# PP_0367 – Pyrroloquinoline quinone biosynthesis protein PqqE, Pseudomonas putida

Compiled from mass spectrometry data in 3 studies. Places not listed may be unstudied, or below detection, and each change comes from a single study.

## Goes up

  24 h vs 8 h in deepwell plates — Pseudomonas putida KT2440 engineered strain 2595 — quantified only in deepwell 24 h (n=3)
  48 h vs 8 h in deepwell plates — Pseudomonas putida KT2440 engineered strain 2595 — quantified only in deepwell 48 h (n=3)
  24 h vs 8 h in tubes — Pseudomonas putida KT2440 engineered strain 2595 — 24-fold (n=3)
  48 h vs 8 h in tubes — Pseudomonas putida KT2440 engineered strain 2595 — 31-fold (n=3)

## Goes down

  fleQ deletion vs parent strain — engineered Pseudomonas putida KT2440 strain 2162 cells — quantified only in parent 2162 (n=4)
  gacA deletion vs parent strain — engineered Pseudomonas putida KT2440 strain 2162 cells — 2.9-fold (n=4)
  0.5 uM PQQ vs DMSO, start-phase culture — Pseudomonas putida KT2440 cells — 3.2-fold (n=4)
  50 uM PQQ vs DMSO, start-phase culture — Pseudomonas putida KT2440 cells — 3.2-fold (n=4)

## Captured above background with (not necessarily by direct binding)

  PQQ6 probe vs native PQQ — Pseudomonas putida KT2440 cells labeled in situ and enriched on streptavidin — quantified only in PQQ6 probe (n=4)
  PQQ8 probe vs native PQQ — Pseudomonas putida KT2440 cells labeled in situ and enriched on streptavidin — quantified only in PQQ8 probe (n=4)